## matn4, Matrilin-4, Danio rerio

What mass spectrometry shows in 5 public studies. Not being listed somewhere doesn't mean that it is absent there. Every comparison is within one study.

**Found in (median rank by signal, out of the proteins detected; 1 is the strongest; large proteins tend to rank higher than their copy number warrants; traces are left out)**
• larva [rank 22 of 1300 (1 study)]
• larval trunk [rank 390 of 5700 (1 study)]
• embryo [rank 320 of 1000 (2 studies, 130 to 520)]
• eye [rank 960 of 2700 (1 study)]